EIF2AK3 – Eukaryotic translation initiation factor 2-alpha kinase 3 in Homo sapiens

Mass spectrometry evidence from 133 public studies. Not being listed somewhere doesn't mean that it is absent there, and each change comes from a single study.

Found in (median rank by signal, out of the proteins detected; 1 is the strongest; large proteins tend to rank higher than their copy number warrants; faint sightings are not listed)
  NCI-H929 cells	no. 940 of 8500 (1 study)
  D283 Med cells	no. 1000 of 9600 (1 study)
  hepatic stellate cells	no. 2400 of 6400 (1 study)
  KMS-34 cells	no. 2200 of 4700 (1 study)
  PEO1 cells	no. 2700 of 6300 (1 study)
  embryoid bodies	no. 3400 of 9500 (1 study)
  AMO-1 cells	no. 1800 of 2600 (1 study)
  mesenchymal stem cells	no. 3000 of 6800 (1 study)
  fibroblasts (Homo sapiens with Human betaherpesvirus 5)	no. 3100 of 6900 (1 study)
  valve interstitial cells	no. 3400 of 7600 (1 study)
  JJN-3 cells	no. 3700 of 8400 (1 study)
  KBM-7 cells	no. 3500 of 7500 (1 study)
  induced neurons	no. 3600 of 7600 (3 studies, 3500 to 6400)
  MDA-MB-468 cells	no. 4300 of 11000 (1 study)
  proximal tubular epithelial cells	no. 3300 of 6400 (1 study)
  MM.1S cells	no. 3300 of 6100 (4 studies, 2900 to 4300)
  OV231 cells	no. 3600 of 7200 (1 study)
  blood outgrowth endothelial cells	no. 3900 of 8300 (1 study)
  CD8+ CAR-T cells	no. 3500 of 6400 (1 study)
  SH-SY5Y cells	no. 4100 of 8600 (4 studies, 3800 to 5100)
  GP2d cells	no. 3700 of 6700 (1 study)
  MCF7 cells	no. 4100 of 8300 (5 studies, 3400 to 5500)
  N/TERT-1 keratinocytes	no. 3800 of 6900 (1 study)
  Calu-3 cells	no. 4000 of 7400 (1 study)
  cardiac endothelial cells	no. 4300 of 8400 (1 study)
  SK-MEL-28 cells	no. 4900 of 11000 (1 study)
  Mast97 cells	no. 4400 of 8700 (1 study)
  ARPE-19 cells	no. 4300 of 8300 (1 study)
  exocrine pancreas	no. 3900 of 6700 (1 study)
  THP-1 macrophages (Homo sapiens with Vaccinia virus)	no. 4100 of 7200 (1 study)
  astrocytes	no. 3600 of 5600 (1 study)
  THP-1 macrophages	no. 4100 of 7100 (1 study)
  hESC-derived organoids	no. 4100 of 7200 (1 study)
  BT-20 cells	no. 4400 of 8100 (1 study)
  Ramos cells	no. 4000 of 6600 (1 study)
  lung endothelial cells	no. 4600 of 8500 (1 study)
  MAST109 cells	no. 4700 of 8700 (1 study)
  Calu-3 cells (Homo sapiens with Severe acute respiratory syndrome coronavirus 2)	no. 4300 of 7400 (1 study)
  HCT116 cells	no. 5000 of 9900 (2 studies, 3800 to 6200)
  CD4+ T cells	no. 4400 of 7700 (2 studies, 3400 to 5400)
  Huh7 cells (Homo sapiens with SARS coronavirus)	no. 4100 of 6500 (1 study)
  HUVEC	no. 4700 of 8500 (1 study)
  HFFF-TERT fibroblasts (Homo sapiens with human cytomegalovirus)	no. 4400 of 7300 (1 study)
  liver endothelial cells	no. 4800 of 8400 (1 study)
  SU.86.86 cells	no. 4700 of 7900 (1 study)
  Caco-2 cells (Homo sapiens with Severe acute respiratory syndrome coronavirus 2)	no. 4500 of 7400 (1 study)
  kidney endothelial cells	no. 4800 of 8500 (1 study)
  fibroblasts (Homo sapiens with human cytomegalovirus)	no. 4300 of 6600 (1 study)
  OVCAR-3 cells	no. 4900 of 8700 (2 studies, 3400 to 6400)
  OCI-Ly1 cells	no. 4700 of 7900 (1 study)
  cultured cancer cells	no. 4800 of 8300 (1 study)
  embryonic stem cells	no. 4700 of 8000 (2 studies, 4300 to 5200)
  fibroblasts	no. 4400 of 6800 (1 study)
  OV81.2 cells	no. 4500 of 7200 (1 study)
  cultured breast cell line	no. 4400 of 6900 (1 study)
  iPSC-derived neuronal cells	no. 4700 of 7600 (1 study)
  aortic endothelial cells	no. 5000 of 8600 (1 study)
  Caco-2 cells	no. 4500 of 7100 (2 studies, 4300 to 4700)
  Huh7 cells	no. 4700 of 7600 (5 studies, 3700 to 5500)
  A549 cells (Homo sapiens with Influenza A virus)	no. 5100 of 8800 (2 studies, 4600 to 5600)
  Huh7 cells (Homo sapiens with MERS coronavirus)	no. 4500 of 6900 (1 study)
  WM239A cells	no. 4700 of 7200 (1 study)
  NALM-6 cells	no. 5000 of 8100 (1 study)
  HAP1 cells	no. 4700 of 7200 (3 studies, 2300 to 4800)
  HepG2 cells	no. 4900 of 7800 (6 studies, 4500 to 5500)
  brain endothelial cells	no. 5100 of 8500 (1 study)
  HEK293T cells	no. 4400 of 6300 (1 study)
  KM12 cells	no. 4600 of 6700 (1 study)
  HEK293 cells	no. 4900 of 7800 (4 studies, 4000 to 5400)
  iPSC-derived neural cells	no. 5100 of 8300 (1 study)
  KCNR cells	no. 5300 of 8700 (1 study)
  MFM223 and MDA-MB-231 cells	no. 4700 of 6900 (1 study)
  iPSC-derived neurons	no. 4900 of 7500 (2 studies, 4800 to 5100)
  Huh7 cells (Homo sapiens with Severe acute respiratory syndrome coronavirus 2)	no. 5000 of 7600 (1 study)
  HFFF-TERT fibroblasts (Homo sapiens with Human betaherpesvirus 5)	no. 5100 of 7800 (1 study)
  OPM-2 cells	no. 5300 of 8100 (1 study)
  induced pluripotent stem cells	no. 5200 of 7900 (6 studies, 3700 to 5400)
  PSN1 cells	no. 5700 of 8900 (1 study)
  endothelial colony forming cells	no. 5500 of 8300 (1 study)
  kidney tubular epithelial cells	no. 5800 of 9200 (1 study)
  U2OS cells	no. 5400 of 8000 (1 study)
  MDA-MB-231 cells	no. 5900 of 9500 (2 studies, 5400 to 6500)
  LNCaP cells	no. 5800 of 8800 (1 study)
  1321N1 cells	no. 6500 of 11000 (1 study)
  foreskin fibroblasts	no. 5900 of 9000 (1 study)
  LS180 cells	no. 6600 of 11000 (1 study)
  Merkel cell carcinoma xenograft tumor (Homo sapiens with Mus musculus)	no. 7300 of 11000 (1 study)

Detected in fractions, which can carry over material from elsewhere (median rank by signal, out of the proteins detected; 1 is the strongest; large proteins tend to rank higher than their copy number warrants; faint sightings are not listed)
  MDA-MB-231 cells, mitochondria	no. 440 of 2100 (1 study)
  T47D cells, mitochondria	no. 530 of 2100 (1 study)

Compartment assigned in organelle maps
  endoplasmic reticulum	liver, HEK293 cells, SGBS adipocytes, THP-1 cells, iNeurons
  endoplasmic reticulum, including peroxisome	HCC827 cells, NCI-H322 cells

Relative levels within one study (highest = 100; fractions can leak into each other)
  HCC1419 cells 100, MCF7 cells 83, BT-20 cells 74, HCC1143 cells 69, down to CAL-51 cells 57
  SUM185PE cells 100, HCC2157 cells 94, MDA-MB-453 cells 75, HCC1937 cells 61, down to BT-549 cells 49
  Kasumi-9 cells 100, REH cells 98, MHH-CALL-4 cells 89, P30-OHKUBO cells 80, down to MOLT-14 cells 33
  fractions of HEK293T cells: REEP5-positive ER membrane vesicles 100, microsomes 27, whole 12
  fractions of HEK293T cells: SEC61b-positive ER membrane vesicles 100, microsomes 17, whole 6

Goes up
  adrenal gland tissue from children | adrenocortical tumour vs normal adrenal tissue | 1.5x (n=32)
  primary B cells isolated from human peripheral blood and cultured | EBV infection (4 days) vs uninfected | 1.3x (n=3)
  primary B cells isolated from human peripheral blood and cultured | EBV infection (7 days) vs uninfected | 1.4x (n=3)
  primary B cells isolated from human peripheral blood and cultured | EBV infection (14 days) vs uninfected | 1.5x (n=3)
  primary B cells isolated from human peripheral blood and cultured | EBV infection (28 days) vs uninfected | 2x (n=3)
  cultured human cells (FamC set) | Torin plus ATR inhibitor vs Torin alone | 1.5x (n=4)
  cultured human cells | FBL knockdown vs scrambled control, 96 h | 1.5x (n=3)
  human Flp-In T-REx HEK293 cells inducibly expressing V5-FLAG-tagged GCase or empty vector | E326K GCase overexpression vs empty vector | 1.6x (n=2)
  human HEK293T cells | chronic heat stress 39 °C for 4 days vs 37 °C, wild type | 2x (n=3)
  human HMC3 microglial cells | narciclasine (24 h) vs DMSO | 1.7x (n=3)
  human HMC3 microglial cells | Torin2 (24 h) vs DMSO | 1.7x (n=3)
  proliferative early-passage human IMR90 lung fibroblasts | serum starvation (0.01% FBS, 1 day) vs complete medium | 1.5x (n=3)
  human hiPSC-derived Ngn2-induced neurons vs human hiPSCs | Ngn2-induced neurons (18 days) vs hiPSCs | 2.8x (n=2)
  day-12 induced neurons derived from human H9 embryonic stem cells | ATG12 knockout vs wild type | 1.3x (n=3)
  human iPSC-derived cells carrying doxycycline-inducible NGN2, cultured feeder-free | day 7 of neuronal induction vs undifferentiated iPSCs | 2.8x (n=3)
  human iPSC-derived cells carrying doxycycline-inducible NGN2, cultured feeder-free | day 14 of neuronal induction vs undifferentiated iPSCs | 2.7x (n=3)
  human induced pluripotent stem cells 201B7 vs human dermal fibroblasts HDF1388 in culture | iPSC 201B7 vs parental dermal fibroblasts | 1.5x (n=3)
  human NGN3-inducible iPSC-derived neurons (NGN3m line) differentiated in culture | day 5 vs day 0 of doxycycline-induced NGN3 differentiation | 2.5x (n=3)
  human NGN3-inducible iPSC-derived neurons (NGN3m line) differentiated in culture | day 5 vs day 3 of doxycycline-induced NGN3 differentiation | 2.1x (n=3)
  human Ff-I01 iPSCs differentiated into hepatocyte-like cells in 2D culture | day 4 of differentiation vs day 0 iPSCs | 1.8x (n=2)
  human Ff-I01 iPSCs differentiated into hepatocyte-like cells in 2D culture | day 7 of differentiation vs day 0 iPSCs | 2.5x (n=3)
  human Ff-I01 iPSCs differentiated into hepatocyte-like cells in 2D culture | day 9 of differentiation vs day 0 iPSCs | 2.8x (n=3)
  human Ff-I01 iPSCs differentiated into hepatocyte-like cells in 2D culture | day 11 of differentiation vs day 0 iPSCs | 2.7x (n=3); this study has 3 more such comparisons
  human K029A melanoma cells | pitavastatin (24 h) vs DMSO, in BRAF-inhibitor resistant cells | 1.9x (n=3)
  human LNCaP cells grown in charcoal-stripped serum medium | 10 nM R1881 vs ethanol vehicle | 2.5x (n=3)
  human MCF7 breast cancer cells | STARD7 shRNA knockdown vs control shRNA | 1.7x (n=3)
  human MDA-MB-231 breast cancer cells | palbociclib (7 days) vs DMSO, in serum-containing medium | 1.4x (n=2)
  human OMM2.5 uveal melanoma cells expressing Cas9 with a doxycycline-inducible CDS2 sgRNA | doxycycline-induced CDS2 knockout vs DMSO vehicle | 1.3x (n=3)
  human pancreatic ductal adenocarcinoma cells | JWJ-01-306 (5 days) vs DMSO | 2.8x (n=3)
  human pancreatic ductal adenocarcinoma cells | sotorasib plus JWJ-01-306 vs sotorasib alone (5 days) | 2x (n=3)
  in vitro differentiated human SGBS adipocytes | 10 µM TBBPA vs DMSO (8 days) | 1.5x (n=4)
  in vitro differentiated human SGBS adipocytes | 10 µM TCBPA vs DMSO (8 days) | 1.7x (n=4)
  human SH-SY5Y neuroblastoma cells | differentiated vs undifferentiated, wild type | 3.4x (n=3)
  human SH-SY5Y neuroblastoma cells | FT671 vs DMSO, undifferentiated | 2.4x (n=3)
  human SKOV3-IP1 ovarian cancer cells | 500 nM decitabine vs untreated | quantified only in decitabine (n=3)
  human VCaP prostate cancer cells after 2 days in hormone-deprived medium | 1 nM R1881 for 28 h vs DMSO | 1.7x (n=3)

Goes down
  migrasomes purified from human 786-O renal carcinoma cells | ITM2B knockdown vs control | 1.6x (n=3)
  primary human brain astrocytes cultured from healthy cortical tissue | SARS-CoV-2 infection vs mock | 1.5x (n=3)
  primary human brain astrocytes cultured from healthy cortical tissue | HIV-1 and SARS-CoV-2 co-infection vs mock | 1.9x (n=3)
  cultured human cells (FamC set) | Torin vs DMSO | 1.6x (n=4)
  proliferative early-passage human IMR90 lung fibroblasts | DMAG-17 (3 days) vs untreated | 1.6x (n=3)
  human iPSC-derived cardiomyocytes | day 60 vs day 5 of maturation, wild type | quantified only in WT day 5 (n=3)
  human iPSC-derived endothelial cells vs human induced pluripotent stem cells | iPSC-derived endothelial cells (day 21) vs undifferentiated iPSCs | 2.8x (n=3)
  human KOLF2.1J iPSCs differentiated into neurons in culture | day 14 of neuronal differentiation vs undifferentiated iPSCs | 1.7x (n=5)
  human KOLF2.1J iPSCs differentiated into neurons in culture | day 21 of neuronal differentiation vs undifferentiated iPSCs | 1.6x (n=5)
  human K029A melanoma cells | chronic BRAF-inhibitor resistant vs parental, both DMSO-treated | 1.8x (n=3)
  human K029A melanoma cells | pitavastatin plus GGPP vs pitavastatin alone, in BRAF-inhibitor resistant cells | 1.8x (n=3)

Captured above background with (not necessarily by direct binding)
  anti-FLAG pull-downs from human 293GP cells | FLAG-RSK3 pull-down vs empty FLAG vector pull-down | 6.5x (n=3)
  anti-V5 pull-downs from human COV318 ovarian cancer cells | V5-CT45 pull-down vs V5 alone | quantified only in COV318 V5-CT45 (n=3)
  anti-FLAG pull-downs from human cultured cells | COA7-Flag pull-down vs wild-type control, Triton X-100 | 2.1x (n=3)
  co-immunoprecipitates from transfected human cells | IL-12alpha co-IP vs empty vector, both UV-irradiated | 4.9x (n=3)
  co-immunoprecipitates from transfected human cells | IL-23alpha co-IP vs empty vector, both UV-irradiated | 4.8x (n=3)
  streptavidin pull-downs from ER membrane fractions of human HEK293T cells treated with oleic acid | TurboID-TMEM120A vs TurboID-NES | 6.5x (n=3)
  human Group 3 medulloblastoma cells | NDP52 IP vs control IP, both irradiated | quantified only in NDP52 IP irradiated (n=3)
  anti-V5 pull-downs from human OVCAR5 ovarian cancer cells | V5-CT45 pull-down vs V5 alone | quantified only in OVCAR5 V5-CT45 (n=3)
  BioID proximity-labelled proteins from human T-REx HEK293 cells | NS2A BioID vs negative control | 12x (n=3)
  BioID proximity-labelled proteins from human T-REx HEK293 cells | NS2B BioID vs negative control | 7.9x (n=4)
  BioID proximity-labelled proteins from human T-REx HEK293 cells | NS4A BioID vs negative control | 31x (n=4)
  BioID proximity-labelled proteins from human T-REx HEK293 cells | NS4B BioID vs negative control | 18x (n=4)

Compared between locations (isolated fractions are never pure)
  human HEK293T cells expressing cleavable epitope-tagged REEP5 | microsomes vs cell lysate | 2.1x higher (n=3)

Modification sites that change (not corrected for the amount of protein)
  S1094 phosphorylation (Q9NZJ5): human BL-2 Burkitt lymphoma cells | 30 min anti-IgM stimulation vs unstimulated, both with DMSO solvent | 1.4x lower (n=2)
  S1094 phosphorylation (Q9NZJ5): human NCI-H358 lung cancer cells | MRTX1257 (24 h) vs DMSO | 1.3x lower (n=4)
  S1094 phosphorylation (Q9NZJ5): human RPE-1 retinal pigment epithelial cells | DYRK1A(WT)-SFB overexpression vs parental | 1.4x higher (n=4)
  S1096 phosphorylation (Q9NZJ5): human D425 medulloblastoma cells | bFGF (50 ng/ml, 5 min) vs PBS, both with DMSO pretreatment | 1.5x higher (n=3)
  S1096 phosphorylation (Q9NZJ5): human D425 medulloblastoma cells | bFGF (50 ng/ml, 5 min) vs PBS, both with Prostetin pretreatment | 1.4x higher (n=3)
  S1096 phosphorylation (Q9NZJ5): human NCI-H358 lung cancer cells | MRTX1257 (24 h) vs DMSO | 1.4x lower (n=4)
  S1096 phosphorylation (Q9NZJ5): human pluripotent stem cells differentiating into cerebral organoids | 1 day vs 0 min of differentiation | 1.4x lower (n=4)
  S1096 phosphorylation (Q9NZJ5): human pluripotent stem cells differentiating into cerebral organoids | 4 days vs 0 min of differentiation | 2.3x lower (n=4)
  S1096 phosphorylation (Q9NZJ5): human pluripotent stem cells differentiating into cerebral organoids | 8 days vs 0 min of differentiation | 1.9x lower (n=4)
  S555 phosphorylation (Q9NZJ5): human NCI-H358 lung cancer cells | MRTX1257 (24 h) vs DMSO | 2x lower (n=4)
  S555 phosphorylation (Q9NZJ5): human MIA PaCa-2 pancreatic cancer cells | MRTX1257 (24 h) vs DMSO | 1.4x lower (n=4)
  S555 phosphorylation (Q9NZJ5): human pluripotent stem cells differentiating into cerebral organoids | 4 days vs 0 min of differentiation | 2x lower (n=4)
  S688 phosphorylation (Q9NZJ5): human BT-474 cells | 10% serum (10 min) vs untreated | 2.7x higher (n=4)
  S688 phosphorylation (Q9NZJ5): human ML-1 cells | 10% serum (10 min) vs untreated | 2.6x higher (n=4)
  S688 phosphorylation (Q9NZJ5): human PANC-1 pancreatic carcinoma cells | vvDD-IL2 vaccinia virus infection vs mock | 1.6x higher (n=4)
  S715 phosphorylation (Q9NZJ5): human BT-474 cells | 10% serum (10 min) vs untreated | 1.7x higher (n=4)
  S715 phosphorylation (Q9NZJ5): human cardiac myocytes (HCM) in culture | 10% serum (10 min) vs untreated | 2.9x higher (n=4)
  S715 phosphorylation (Q9NZJ5): human DLD-1 cells | 10% serum (10 min) vs untreated | 2.4x higher (n=4)
  S715 phosphorylation (Q9NZJ5): human HaCaT cells | 10% serum (10 min) vs untreated | 2.1x higher (n=4)
  S715 phosphorylation (Q9NZJ5): human ML-1 cells | 10% serum (10 min) vs untreated | 1.9x higher (n=4)
  S715 phosphorylation (Q9NZJ5): human OVCAR5 ovarian cancer cells | cisplatin for 24 h vs untreated, V5-CT45 cells | quantified only in CT45 cisplatin 24h (n=4)
  S715 phosphorylation (Q9NZJ5): human RPE-1 retinal pigment epithelial cells | DYRK1A(WT)-SFB overexpression vs parental | 2.1x higher (n=4)
  S715 phosphorylation (Q9NZJ5): human RPE-1 retinal pigment epithelial cells | kinase-dead DYRK1A(K188R)-SFB vs wild-type DYRK1A-SFB overexpression | 1.7x lower (n=4)
  S715 phosphorylation (Q9NZJ5): human pluripotent stem cells differentiating into cerebral organoids | 8 days vs 0 min of differentiation | 2.7x higher (n=4)
  S715 phosphorylation (Q9NZJ5): human U937 cells (control clones) | TNF (15 min) vs untreated | 3.8x higher (n=7)
  S856 phosphorylation (Q9NZJ5): human pluripotent stem cells differentiating into cerebral organoids | 4 days vs 0 min of differentiation | 1.4x lower (n=4)
  S856 phosphorylation (Q9NZJ5): human pluripotent stem cells differentiating into cerebral organoids | 8 days vs 0 min of differentiation | 1.6x lower (n=4)
  T557 phosphorylation (Q9NZJ5): human pluripotent stem cells differentiating into cerebral organoids | 4 days vs 0 min of differentiation | 2.3x lower (n=4)
  T557 phosphorylation (Q9NZJ5): human pluripotent stem cells differentiating into cerebral organoids | 8 days vs 0 min of differentiation | 2.1x lower (n=4)